# Q6ZVX0 – cDNA FLJ41981 fis, clone SMINT2011888, highly similar to Protein Tro alpha1 H,myeloma in Homo sapiens

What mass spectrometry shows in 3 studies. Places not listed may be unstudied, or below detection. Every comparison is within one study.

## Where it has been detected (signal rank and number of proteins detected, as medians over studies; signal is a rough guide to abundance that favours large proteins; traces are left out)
• nasal mucosa  #420 of 860 (1 study)
• craniopharyngioma  #2500 of 5300 (1 study)

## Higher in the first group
• human carotid artery tissue; complicated lesion vs healthy artery: quantified only in Complicated lesion (n=5)